**Homo sapiens ZDHHC7 – Palmitoyltransferase ZDHHC7 [Q9NXF8]**

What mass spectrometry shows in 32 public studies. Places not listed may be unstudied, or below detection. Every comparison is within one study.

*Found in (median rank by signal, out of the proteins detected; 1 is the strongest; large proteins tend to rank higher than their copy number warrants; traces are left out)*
  LS180 cells [#4100 of 11000 (1 study)]
  MIA PaCa-2 cells [#4700 of 8600 (1 study)]
  KM12SM cells [#4300 of 6700 (1 study)]
  cultured cancer cells [#4900 of 8300 (1 study)]
  CD4+ T cells [#5300 of 7700 (1 study)]
  HEK293 cells [#5900 of 8700 (1 study)]
  iPSC-derived cardiomyocytes [#6900 of 11000 (1 study)]
  kidney tubular epithelial cells [#6400 of 9200 (1 study)]
  HCT116 cells [#7200 of 11000 (1 study)]

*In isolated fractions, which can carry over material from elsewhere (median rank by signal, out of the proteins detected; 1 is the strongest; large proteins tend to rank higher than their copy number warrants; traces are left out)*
  A549 cells, early endosomes (Homo sapiens with Influenza A virus) [#1700 of 7400 (1 study)]

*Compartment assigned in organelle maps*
  Golgi apparatus [U2OS cells]

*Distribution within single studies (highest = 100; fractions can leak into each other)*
  pleura cancer cell lines 100, thyroid cancer cells 40, upper aerodigestive tract cancer cell lines 38, liver cancer cell lines 31, down to bone cancer cell lines 22
  MCF7 cells 100, HCC1954 cells 78, HCC1187 cells 72, LCC2 cells 61, down to HCC1569 cells 47
  T47D cells 100, MCF7 cells 74, BT-20 cells 51, CAL-51 cells 49, down to MDA-MB-157 cells 35

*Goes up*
  CB039 (24 h) vs DMSO — human HCT-116 colon cancer cells — 1.6× (n=4)
  DMAG-17 (3 days) vs untreated — proliferative early-passage human IMR90 lung fibroblasts — 1.7× (n=3)
  day 7 of differentiation vs day 0 iPSCs — human Ff-I01 iPSCs differentiated into hepatocyte-like cells in 2D culture — 2.4× (n=3)
  day 9 of differentiation vs day 0 iPSCs — human Ff-I01 iPSCs differentiated into hepatocyte-like cells in 2D culture — 2.2× (n=3)
  day 11 of differentiation vs day 0 iPSCs — human Ff-I01 iPSCs differentiated into hepatocyte-like cells in 2D culture — 2.5× (n=3)
  day 13 of differentiation vs day 0 iPSCs — human Ff-I01 iPSCs differentiated into hepatocyte-like cells in 2D culture — 2.7× (n=3); this study has 2 more such comparisons
  compound T (48 h) vs DMSO — human LNCaP cells — 1.7× (n=3)
  tamoxifen-resistant (TAMR) vs parental, both serum-starved and unstimulated — human MCF7 breast cancer cells — 1.7× (n=3)
  48 h after enzymatic dissociation vs undissociated monolayer — human induced pluripotent stem cell-derived retinal pigment epithelium monolayers — 1.7× (n=3)
  differentiation for 10 days vs undifferentiated, wild type — human SH-SY5Y neuroblastoma cells — 1.5× (n=3)

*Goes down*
  ancestral SARS-CoV-2 (7 days) vs UV-inactivated ancestral virus — human Calu-3 lung adenocarcinoma cells — 1.5× (n=3)
  ancestral SARS-CoV-2 (7 days) vs not infected — human Calu-3 lung adenocarcinoma cells — 1.8× (n=3)
  alpha variant SARS-CoV-2 (7 days) vs not infected — human Calu-3 lung adenocarcinoma cells — 1.7× (n=3)
  auxin-induced UPF1 depletion (24 h) vs DMSO — human HCT116 cells with auxin-inducible degron-tagged UPF1 — 2× (n=4)
  PHD2 and GSTP1 double knockout vs control — human HT29 colorectal cancer cells — 1.5× (n=3)
  day 1 vs day 0 of neuronal differentiation — H9 human embryonic stem cells differentiating into induced neurons by NGN2 induction — 1.7× (n=2)
  day 2 vs day 0 of neuronal differentiation — H9 human embryonic stem cells differentiating into induced neurons by NGN2 induction — 1.6× (n=2)
  day 4 vs day 0 of neuronal differentiation — H9 human embryonic stem cells differentiating into induced neurons by NGN2 induction — 2.1× (n=2)
  day 6 vs day 0 of neuronal differentiation — H9 human embryonic stem cells differentiating into induced neurons by NGN2 induction — 3.2× (n=2); this study has 3 more such comparisons
  passage 0 vs day 17 of differentiation — human induced pluripotent stem cells differentiated into keratinocytes in culture — 1.5× (n=5)
  day 10 of neuronal differentiation vs undifferentiated iPSCs — human KOLF2.1J iPSCs differentiated into neurons in culture — 1.8× (n=5)
  day 21 of neuronal differentiation vs undifferentiated iPSCs — human KOLF2.1J iPSCs differentiated into neurons in culture — 3.9× (n=5)
  large cell neuroendocrine carcinoma vs adenocarcinoma — early-stage non-small cell lung cancer tumours — 1.4× (n=10)
  IFN-γ (48 h) vs no IFN-γ, both with negative control siRNA — human NCI-H1944 lung adenocarcinoma cells — 1.3× (n=3)

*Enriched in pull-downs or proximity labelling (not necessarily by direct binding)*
  FAM134B BiCAP pull-down vs control vector pull-down — anti-GFP BiCAP pull-downs from human HEK293T cells co-expressing V1 and V2 constructs — quantified only in FAM134B (n=3)
  FAM134B BiCAP pull-down vs control vector pull-down, both with Torin 1 — anti-GFP BiCAP pull-downs from human HEK293T cells co-expressing V1 and V2 constructs — quantified only in FAM134B Torin (n=3)
  with hydroxylamine vs without hydroxylamine — acyl-biotin exchange pull-downs from human HEK293T cells — quantified only in with hydroxylamine (n=2)
  TurboID-TMEM120A vs TurboID-NES — streptavidin pull-downs from ER membrane fractions of human HEK293T cells treated with oleic acid — 6.6× (n=3)
  GFP-FAM134B pull-down vs GFP alone — anti-GFP pull-downs from human U2OS cells — quantified only in FAM134B DMSO (n=3)

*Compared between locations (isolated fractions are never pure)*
  late vs early endosomes, infected without amphotericin B — Homo sapiens A549 cells — 4.1× lower (n=3)
  nucleus vs cytosol — human neural stem cells — 1.5× lower (n=4)

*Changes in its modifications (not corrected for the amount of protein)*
  K259 ubiquitination (GlyGly-Lys) (Q9NXF8): SARS-CoV-2 infection (24 h) vs mock — human A549-ACE2 cells — quantified only in SARS-CoV-2 24 h (n=4)